## Drosophila melanogaster Uncharacterized protein, isoform A (CG17127) [Q9VKQ2]

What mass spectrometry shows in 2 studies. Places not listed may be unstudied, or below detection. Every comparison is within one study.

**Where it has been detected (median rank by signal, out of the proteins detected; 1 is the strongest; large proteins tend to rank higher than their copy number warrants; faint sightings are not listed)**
* female reproductive tract: no. 200 of 1700 (1 study)
* whole body: no. 530 of 3100 (1 study)
* male accessory gland: no. 1000 of 1500 (1 study)